Emiliania huxleyi proteins changed by 10 ng/ml HHQ for 72 h

HHQ (2-heptyl-4-quinolone) is a quorum-sensing molecule from marine bacteria that stalls cell division in the coccolithophore Emiliania huxleyi. Axenic CCMP2090 cultures received 10 ng/ml HHQ or the DMSO vehicle and whole-cell proteins were compared after 72 h. At this intermediate dose, growth slowed during the first day but had largely recovered by 72 h.

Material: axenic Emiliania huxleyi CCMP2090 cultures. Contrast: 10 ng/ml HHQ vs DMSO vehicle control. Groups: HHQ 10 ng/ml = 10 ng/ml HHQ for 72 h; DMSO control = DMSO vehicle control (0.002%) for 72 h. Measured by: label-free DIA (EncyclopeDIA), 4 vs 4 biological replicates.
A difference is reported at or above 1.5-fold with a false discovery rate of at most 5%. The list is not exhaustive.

Of 4315 proteins tested, 26 were higher and 4 lower in “HHQ 10 ng/ml” than in “DMSO control”.

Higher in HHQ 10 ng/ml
Gene	Accession	Name	Fold	Consistent replicates
EMIHUDRAFT_259315	R1D3U7	Ribonucleotide reductase large subunit C-terminal domain-containing protein	5.1x	4/4
EMIHUDRAFT_371857	R1D3K0	Kazal-like domain-containing protein	4.5x	4/4
EMIHUDRAFT_212824	R1DQP1	Ribonucleotide reductase large subunit C-terminal domain-containing protein	3.7x	4/4
EMIHUDRAFT_450890	R1EJI9	Uncharacterized protein	3.2x	4/4
EMIHUDRAFT_445944	R1DPH1	VWFA domain-containing protein	3.1x	4/4
EMIHUDRAFT_433710	R1FCS2	Uncharacterized protein	2.4x	4/4
EMIHUDRAFT_437431	R1BQ03	Uncharacterized protein	2.4x	4/4
EMIHUDRAFT_357028	R1BV48	Uncharacterized protein	2.3x	4/4
EMIHUDRAFT_447063	R1FGY1	Phytanoyl-CoA dioxygenase	2.2x	4/4
EMIHUDRAFT_418276	R1EYC8	ATP-dependent DNA helicase	2.2x	4/4
EMIHUDRAFT_413815	R1CZQ0	Flavin-containing monooxygenase	2x	4/4
EMIHUDRAFT_118474	R1DT35	Diphthine--ammonia ligase	2x	4/4
EMIHUDRAFT_436109	R1CB95	F5/8 type C domain-containing protein	1.9x	4/4
EMIHUDRAFT_434239	R1DBA7	VWFA domain-containing protein	1.8x	4/4
EMIHUDRAFT_436388	R1C5C5	Thioredoxin domain-containing protein	1.8x	4/4
EMIHUDRAFT_368369	R1EHL3	Methyltransferase	1.8x	4/4
EMIHUDRAFT_467437	R1F876	glutamate synthase (ferredoxin)	1.8x	4/4
EMIHUDRAFT_432606	R1DVE7	Succinate-semialdehyde dehydrogenase [NAD(P)]	1.8x	4/4
EMIHUDRAFT_439928	R1DQR9	Uncharacterized protein	1.8x	4/4
EMIHUDRAFT_440893	R1FQN2	Uncharacterized protein	1.8x	4/4
EMIHUDRAFT_452597	R1DPH4	Aconitate hydratase	1.7x	4/4
CPS1	R1EDI0	Carbamoyl phosphate synthetase	1.7x	4/4
TUBB1	R1BPR0	Tubulin beta chain	1.6x	4/4
EMIHUDRAFT_447420	R1FRA0	Plastid lipid-associated protein/fibrillin conserved domain-containing protein	1.6x	4/4
EMIHUDRAFT_438290	R1DIY9	Uncharacterized protein	1.6x	4/4
EMIHUDRAFT_363433	R1DHQ1	SPFH domain-containing protein	1.5x	4/4

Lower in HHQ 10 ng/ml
Gene	Accession	Name	Fold	Consistent replicates
EMIHUDRAFT_457412	R1EZ28	Uncharacterized protein	3x	4/4
EMIHUDRAFT_217295	R1BGY4	Uncharacterized protein	1.9x	4/4
EMIHUDRAFT_453035	R1BFS9	FAD dependent oxidoreductase domain-containing protein	1.8x	4/4
petB	Q4G3F8	Cytochrome b6	1.6x	4/4

Two proteins with ribonucleotide reductase large-subunit domains are among the largest rises, one of them the largest, together with an ATP-dependent DNA helicase, which points to DNA synthesis machinery. The proteins that change here tend to change in the same direction, and further, at 100 ng/ml.